Danio rerio zgc:103508 (BPTF-associated chromatin complex component 1) [Q5PR52]

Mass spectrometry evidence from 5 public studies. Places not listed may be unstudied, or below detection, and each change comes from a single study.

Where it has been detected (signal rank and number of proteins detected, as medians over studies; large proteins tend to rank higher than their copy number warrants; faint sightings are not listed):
* embryo	#1500 of 7700 (1 study)
* larval trunk	#2000 of 5700 (1 study)
* larva	#3800 of 6000 (1 study)
* liver	#3600 of 5200 (1 study)
* PAC2 cells	#4100 of 6400 (1 study)